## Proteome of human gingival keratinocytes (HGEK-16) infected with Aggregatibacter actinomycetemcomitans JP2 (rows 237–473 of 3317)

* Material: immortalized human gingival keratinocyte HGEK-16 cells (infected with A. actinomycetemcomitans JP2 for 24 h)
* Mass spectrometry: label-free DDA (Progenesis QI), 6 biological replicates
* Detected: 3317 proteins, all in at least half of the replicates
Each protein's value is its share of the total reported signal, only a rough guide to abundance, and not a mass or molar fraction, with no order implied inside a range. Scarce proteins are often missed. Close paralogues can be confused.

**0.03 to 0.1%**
* Costars family protein ABRACL (ABRACL) [Q9P1F3]
* ATP-citrate synthase (ACLY) [P53396]
* Alpha-centractin (ACTR1A) [P61163]
* Actin-related protein 2 (ACTR2) [P61160]
* Type-1 angiotensin II receptor-associated protein (AGTRAP) [Q6RW13]
* Protein AHNAK2 (AHNAK2) [Q8IVF2]
* Aldo-keto reductase family 1 member C2 (AKR1C2) [P52895]
* Fructose-bisphosphate aldolase C (ALDOC) [P09972]
* Acidic leucine-rich nuclear phosphoprotein 32 family member A (ANP32A) [P39687]
* Annexin A3 (ANXA3) [P12429]
* Annexin A8 (ANXA8) [P13928]
* DNA repair nuclease/redox regulator APEX1 (APEX1) [P27695]
* Atlastin-3 (ATL3) [Q6DD88]
* Sodium/potassium-transporting ATPase subunit beta-3 (ATP1B3) [P54709]
* Sarcoplasmic/endoplasmic reticulum calcium ATPase 2 (ATP2A2/ATP2A3) [P16615]
* ATP synthase F(1) complex subunit delta, mitochondrial (ATP5F1D) [P30049]
* ATP synthase peripheral stalk subunit F6, mitochondrial (ATP5PF) [P18859]
* Beta-2-microglobulin (B2M) [P61769]
* cDNA FLJ60124, highly similar to Mitochondrial dicarboxylate carrier (B4DLN1)
* B-cell receptor-associated protein 31 (BCAP31) [P51572]
* Calmodulin-like protein 3 (CALML3) [P27482]
* Calumenin (CALU) [O43852]
* Calpain small subunit 1 (CAPNS1/CAPNS2) [P04632]
* Capping protein (Actin filament) muscle Z-line, beta, isoform CRA_a (CAPZB) [B1AK87]
* Calcium-regulated heat-stable protein 1 (CARHSP1) [Q9Y2V2]
* Caveolin-1 (CAV1) [Q03135]
* Caveolae-associated protein 1 (CAVIN1) [Q6NZI2]
* Chromobox protein homolog 3 (CBX3) [Q13185]
* T-complex protein 1 subunit epsilon (CCT5) [P48643]
* T-complex protein 1 subunit eta (CCT7) [Q99832]
* CD44 antigen (CD44) [P16070]
* CD9 antigen (CD9) [P21926]
* Hsp90 co-chaperone Cdc37 (CDC37) [Q16543]
* Cell division control protein 42 homolog (CDC42) [P60953]
* Cadherin-1 (CDH1) [P12830]
* Cyclin-dependent kinase inhibitor 2A (CDKN2A) [P42771]
* Charged multivesicular body protein 4b (CHMP4B/CHMP4C) [Q9H444]
* Cytoskeleton-associated protein 4 (CKAP4) [Q07065]
* Creatine kinase U-type, mitochondrial (CKMT1A) [P12532]
* Chloride intracellular channel protein 4 (CLIC4) [Q9Y696]
* Clathrin light chain B (CLTB) [P09497]
* Cytosolic non-specific dipeptidase (CNDP2) [Q96KP4]
* Calponin-2 (CNN2) [Q99439]
* Catechol O-methyltransferase (COMT) [P21964]
* Coactosin-like protein (COTL1) [Q14019]
* Cytochrome c oxidase subunit 5A, mitochondrial (COX5A) [P20674]
* Cytochrome c oxidase subunit 7A2, mitochondrial (COX7A2) [P14406]
* Crk-like protein (CRKL) [P46109]
* Citrate synthase, mitochondrial (CS) [O75390]
* Exportin-2 (CSE1L) [P55060]
* Catenin alpha-1 (CTNNA1) [P35221]
* Cathepsin B (CTSB) [P07858]
* Cathepsin D (CTSD) [P07339]
* Src substrate cortactin (CTTN) [Q14247]
* Dynactin subunit 2 (DCTN2) [Q13561]
* Spliceosome RNA helicase DDX39B (DDX39B) [Q13838]
* Probable ATP-dependent RNA helicase DDX5 (DDX5) [P17844]
* Protein DEK (DEK) [P35659]
* ATP-dependent RNA helicase A (DHX9) [Q08211]
* DnaJ homolog subfamily B member 11 (DNAJB11) [Q9UBS4]
* Desmoplakin (DSP) [P15924]
* Destrin (DSTN) [P60981]
* Deoxyuridine 5'-triphosphate nucleotidohydrolase, mitochondrial (DUT) [P33316]
* Delta(3,5)-Delta(2,4)-dienoyl-CoA isomerase, mitochondrial (ECH1) [Q13011]
* EF-hand domain-containing protein D2 (EFHD2/EFHD1) [Q96C19]
* Eukaryotic translation initiation factor 1 (EIF1) [P41567]
* Eukaryotic translation initiation factor 2 subunit 1 (EIF2S1) [P05198]
* Eukaryotic translation initiation factor 2 subunit 3 (EIF2S3) [P41091]
* Eukaryotic translation initiation factor 3 subunit J (EIF3J) [O75822]
* Eukaryotic translation initiation factor 6 (EIF6) [P56537]
* S-formylglutathione hydrolase (ESD) [P10768]
* Electron transfer flavoprotein subunit alpha, mitochondrial (ETFA) [P13804]
* Farnesyl pyrophosphate synthase (FDPS) [P14324]
* Peptidyl-prolyl cis-trans isomerase FKBP4 (FKBP4) [Q02790]
* Far upstream element-binding protein 1 (FUBP1) [Q96AE4]
* RNA-binding protein FUS (FUS) [P35637]
* Ras GTPase-activating protein-binding protein 1 (G3BP1) [Q13283]
* Lactoylglutathione lyase (GLO1) [Q04760]
* Glutaredoxin-3 (GLRX3) [O76003]
* Guanine nucleotide-binding protein G(I)/G(S)/G(T) subunit beta-1 (GNB1) [P62873]
* Aspartate aminotransferase, mitochondrial (GOT2) [P00505]
* Glucose-6-phosphate isomerase (GPI) [P06744]
* Transmembrane glycoprotein NMB (GPNMB) [Q14956]
* Gelsolin (GSN) [P06396]
* Histone H2A.V (H2AZ2/H2AZ1) [Q71UI9]
* Histone H3-7 (H3-7) [Q5TEC6]
* Trifunctional enzyme subunit alpha, mitochondrial (HADHA) [P40939]
* Trifunctional enzyme subunit beta, mitochondrial (HADHB) [P55084]
* HLA class I histocompatibility antigen, B alpha chain (HLA-B) [P01889]
* High mobility group protein HMG-I/HMG-Y (HMGA1) [P17096]
* Heme oxygenase 2 (HMOX2) [P30519]
* Heterogeneous nuclear ribonucleoprotein H3 (HNRNPH3) [P31942]
* Heterogeneous nuclear ribonucleoprotein M (HNRNPM) [P52272]
* Heterogeneous nuclear ribonucleoprotein R (HNRNPR) [O43390]
* Heat shock-related 70 kDa protein 2 (HSPA2) [P54652]
* Heat shock 70 kDa protein 4 (HSPA4) [P34932]
* Hypoxia up-regulated protein 1 (HYOU1) [Q9Y4L1]
* Interferon-induced transmembrane protein 3 (IFITM3) [Q01628]
* Interleukin enhancer-binding factor 2 (ILF2) [Q12905]
* Interleukin enhancer-binding factor 3 (ILF3) [Q12906]
* Integrin alpha-6 (ITGA6) [P23229]
* Integrin beta-4 (ITGB4) [P16144]
* Jupiter microtubule associated homolog 1 (JPT1) [Q9UK76]
* Jupiter microtubule associated homolog 2 (JPT2) [Q9H910]
* KH domain-containing, RNA-binding, signal transduction-associated protein 1 (KHDRBS1) [Q07666]
* Far upstream element-binding protein 2 (KHSRP) [Q92945]
* Histone-lysine N-methyltransferase 2C (KMT2C) [Q8NEZ4]
* Importin subunit beta-1 (KPNB1) [Q14974]
* Keratin, type II cytoskeletal 6B (KRT6B) [P04259]
* Laminin subunit beta-3 (LAMB3) [Q13751]
* Laminin subunit gamma-2 (LAMC2) [Q13753]
* LIM and SH3 domain protein 1 (LASP1) [Q14847]
* Galectin-1 (LGALS1) [P09382]
* Galectin-3 (LGALS3) [P17931]
* Leucine-rich repeat-containing protein 59 (LRRC59) [Q96AG4]
* Core histone macro-H2A.1 (MACROH2A1) [O75367]
* Microtubule-associated protein RP/EB family member 1 (MAPRE1) [Q15691]
* Myristoylated alanine-rich C-kinase substrate (MARCKS) [P29966]
* S-adenosylmethionine synthase isoform type-2 (MAT2A) [P31153]
* Matrin-3 (MATR3) [P43243]
* Malate dehydrogenase, cytoplasmic (MDH1) [P40925]
* Unconventional myosin-Ib (MYO1B) [O43795]
* Nucleosome assembly protein 1-like 4 (NAP1L4) [Q99733]
* Protein NDRG1 (NDRG1) [Q92597]
* Nucleoside diphosphate kinase A (NME1) [P15531]
* NAD(P)H dehydrogenase [quinone] 1 (NQO1) [P15559]
* NSFL1 cofactor p47 (NSFL1C) [Q9UNZ2]
* ADP-sugar pyrophosphatase (NUDT5) [Q9UKK9]
* Nuclear transport factor 2 (NUTF2) [P61970]
* Ubiquitin thioesterase OTUB1 (OTUB1) [Q96FW1]
* Bifunctional phosphoribosylaminoimidazole carboxylase/phosphoribosylaminoimidazole succinocarboxamide synthetase (PAICS) [P22234]
* Protein-L-isoaspartate O-methyltransferase (PCMT1) [H7BY58]
* Programmed cell death protein 6 (PDCD6) [O75340]
* Protein disulfide-isomerase A4 (PDIA4) [P13667]
* Prefoldin subunit 2 (PFDN2) [Q9UHV9]
* Prefoldin subunit 6 (PFDN6) [O15212]
* 6-phosphogluconate dehydrogenase, decarboxylating (PGD/PDE4DIP) [P52209]
* Prohibitin (PHB) [PHB_HUMAN]
* Perilipin-3 (PLIN3) [O60664]
* Inorganic pyrophosphatase (PPA1) [Q15181]
* Inorganic pyrophosphatase 2, mitochondrial (PPA2) [Q9H2U2]
* Serine/threonine-protein phosphatase 2A 65 kDa regulatory subunit A alpha isoform (PPP2R1A) [P30153]
* Thioredoxin-dependent peroxide reductase, mitochondrial (PRDX3) [P30048]
* Proteasome subunit alpha type-1 (PSMA1) [P25786]
* Proteasome subunit beta type-1 (PSMB1) [P20618]
* 26S proteasome regulatory subunit 4 (PSMC1) [P62191]
* 26S proteasome non-ATPase regulatory subunit 7 (PSMD7) [P51665]
* Proteasome activator complex subunit 1 (PSME1) [Q06323]
* Prostaglandin E synthase 3 (PTGES3) [Q15185]
* Ras-related protein Rab-10 (RAB10) [P61026]
* Ras-related protein Rab-1A (RAB1A) [P62820]
* Ras-related protein Rab-2A (RAB2A) [P61019]
* Small ribosomal subunit protein RACK1 (RACK1) [P63244]
* UV excision repair protein RAD23 homolog B (RAD23B) [P54727]
* Histone-binding protein RBBP4 (RBBP4) [Q09028]
* Reticulocalbin-1 (RCN1) [Q15293]
* Reticulocalbin-2 (RCN2) [Q14257]
* Large ribosomal subunit protein uL1 (RPL10A) [P62906]
* Large ribosomal subunit protein uL5 (RPL11) [P62913]
* Large ribosomal subunit protein eL13 (RPL13) [P26373]
* Large ribosomal subunit protein uL13 (RPL13A) [P40429]
* Large ribosomal subunit protein eL15 (RPL15) [P61313]
* Large ribosomal subunit protein eL18 (RPL18) [Q07020]
* Large ribosomal subunit protein eL27 (RPL27) [P61353]
* Large ribosomal subunit protein uL15 (RPL27A) [P46776]
* Large ribosomal subunit protein uL29 (RPL35) [P42766]
* Large ribosomal subunit protein eL38 (RPL38) [P63173]
* Large ribosomal subunit protein uL18 (RPL5) [P46777]
* Large ribosomal subunit protein P1 (RPLP1) [P05386]
* Dolichyl-diphosphooligosaccharide--protein glycosyltransferase subunit 1 (RPN1) [P04843]
* Small ribosomal subunit protein eS10 (RPS10) [P46783]
* Small ribosomal subunit protein uS17 (RPS11/VILL) [P62280]
* Small ribosomal subunit protein eS12 (RPS12) [P25398]
* Small ribosomal subunit protein uS11 (RPS14) [P62263]
* 40S ribosomal protein S15 (RPS15) [K7ELC2]
* Small ribosomal subunit protein uS10 (RPS20) [P60866]
* Small ribosomal subunit protein eS21 (RPS21) [P63220]
* Small ribosomal subunit protein eS24 (RPS24) [P62847]
* Small ribosomal subunit protein eS25 (RPS25) [P62851]
* Small ribosomal subunit protein eS26 (RPS26) [P62854]
* Small ribosomal subunit protein eS27 (RPS27) [P42677]
* Small ribosomal subunit protein eS1 (RPS3A) [P61247]
* Small ribosomal subunit protein eS4, X isoform (RPS4X) [P62701]
* Small ribosomal subunit protein eS6 (RPS6) [P62753]
* Small ribosomal subunit protein uS4 (RPS9) [P46781]
* Reticulon-4 (RTN4) [Q9NQC3]
* Syntenin-1 (SDCBP) [O00560]
* Septin-2 (SEPTIN2) [Q15019]
* Splicing factor, proline- and glutamine-rich (SFPQ) [P23246]
* S-phase kinase-associated protein 1 (SKP1) [P63208]
* ADP/ATP translocase 3 (SLC25A6) [P12236]
* Spermine synthase (SMS) [P52788]
* Spectrin alpha chain, non-erythrocytic 1 (SPTAN1) [Q13813]
* Serine/arginine-rich splicing factor 2 (SRSF2) [Q01130]
* Serine/arginine-rich splicing factor 7 (SRSF7) [Q16629]
* Translocon-associated protein subunit alpha (SSR1) [P43307]
* Translocon-associated protein subunit delta (SSR4) [P51571]
* Stomatin-like protein 2, mitochondrial (STOML2) [Q9UJZ1]
* Serine-threonine kinase receptor-associated protein (STRAP) [Q9Y3F4]
* Activated RNA polymerase II transcriptional coactivator p15 (SUB1) [P53999]
* Transgelin (TAGLN) [Q01995]
* Transaldolase (TALDO1) [P37837]
* T-complex protein 1 subunit alpha (TCP1) [P17987]
* Protein TFG (TFG) [Q92734]
* Tumor protein D54 (TPD52L2) [O43399]
* Elongation factor Tu, mitochondrial (TUFM) [P49411]
* Thioredoxin domain-containing protein 12 (TXNDC12) [O95881]
* Thioredoxin domain-containing protein 17 (TXNDC17) [Q9BRA2]
* Thioredoxin domain-containing protein 5 (TXNDC5) [Q8NBS9]
* Splicing factor U2AF 65 kDa subunit (U2AF2) [P26368]
* Ubiquitin carboxyl-terminal hydrolase isozyme L3 (UCHL3) [P15374]
* Cytochrome b-c1 complex subunit 1, mitochondrial (UQCRC1) [P31930]
* Vesicle-associated membrane protein-associated protein A (VAPA) [Q9P0L0]
* Vesicle-associated membrane protein-associated protein B/C (VAPB) [O95292]
* Synaptic vesicle membrane protein VAT-1 homolog (VAT1) [Q99536]
* Vinculin (VCL) [P18206]
* Non-selective voltage-gated ion channel VDAC1 (VDAC1) [P21796]
* WD repeat-containing protein 1 (WDR1) [O75083]
* X-ray repair cross-complementing protein 5 (XRCC5) [P13010]
* X-ray repair cross-complementing protein 6 (XRCC6) [P12956]
* Y-box-binding protein 3 (YBX3) [P16989]

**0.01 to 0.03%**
* ATP-dependent RNA helicase DDX3X (DDX3X/DDX4) [O00571]
* Glutathione S-transferase omega-1 (GSTO1) [P78417]
* Heterogeneous nuclear ribonucleoprotein A3 (HNRNPA3) [P51991]
* Heat shock protein 105 kDa (HSPH1) [Q92598]
* Junction plakoglobin (JUP) [P14923]
* Lamin-B1 (LMNB1) [P20700]
* C-1-tetrahydrofolate synthase, cytoplasmic (MTHFD1) [P11586]
* Poly(rC)-binding protein 2 (PCBP2) [Q15366]
* Membrane-associated progesterone receptor component 1 (PGRMC1) [O00264]
* Proteasome subunit alpha type-6 (PSMA6) [P60900]
* 26S proteasome regulatory subunit 6A (PSMC3) [P17980]
* Tyrosine-protein phosphatase non-receptor type 1 (PTPN1) [P18031]
* Histone-binding protein RBBP7 (RBBP7) [Q16576]
* Large ribosomal subunit protein eL14 (RPL14) [P50914]
* Large ribosomal subunit protein eL36 (RPL36) [Q9Y3U8]
* Phosphate carrier protein, mitochondrial (SLC25A3) [MPCP_HUMAN]